## Histone H2A.V (h2az2a), Danio rerio

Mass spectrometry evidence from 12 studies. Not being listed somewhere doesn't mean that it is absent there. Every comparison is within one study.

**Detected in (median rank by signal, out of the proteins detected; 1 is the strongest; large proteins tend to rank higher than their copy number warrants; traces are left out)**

- retina	no. 9 of 1300 (1 study)
- endothelial cells	no. 23 of 2000 (1 study)
- brain	no. 16 of 800 (1 study)
- sperm	no. 74 of 4700 (1 study)
- larval trunk	no. 87 of 5700 (1 study)
- heart ventricle	no. 37 of 440 (1 study)
- testis	no. 82 of 1100 (1 study)
- liver	no. 160 of 3000 (2 studies, 19 to 290)
- PAC2 cells	no. 460 of 6400 (1 study)
- heart	no. 360 of 1200 (1 study)
- larva	no. 400 of 1300 (1 study)
- atrium	no. 940 of 5300 (1 study)
- ventricle	no. 1500 of 5000 (1 study)

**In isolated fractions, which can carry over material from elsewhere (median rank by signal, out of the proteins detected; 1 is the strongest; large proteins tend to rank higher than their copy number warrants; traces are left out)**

- heart ventricle, decellularized extracellular matrix	no. 54 of 360 (1 study)
- heart ventricle, half-decellularized extracellular matrix	no. 65 of 370 (1 study)

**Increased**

- day 28 (late stationary phase) vs day 4 (early exponential phase), in zebrafish PAC2 embryonic cell line cultured cells: 1.8x (n=3)